**TIGAR – Fructose-2,6-bisphosphatase TIGAR, Sus scrofa**

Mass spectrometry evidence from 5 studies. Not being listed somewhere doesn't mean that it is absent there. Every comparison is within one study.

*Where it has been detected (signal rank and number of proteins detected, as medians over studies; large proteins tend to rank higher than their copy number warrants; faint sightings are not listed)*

  cerebral cortex; #2200 of 4600 (1 study)
  liver; #2700 of 5600 (1 study)
  right ventricle; #2600 of 5000 (1 study)
  left ventricle; #2600 of 5000 (1 study)
  left atrium; #2900 of 5200 (1 study)
  caudate nucleus; #3100 of 5100 (1 study)
  right atrium; #3200 of 5200 (1 study)
  pancreatic ductal organoids; #4900 of 8300 (1 study)
  pancreas; #4500 of 6900 (1 study)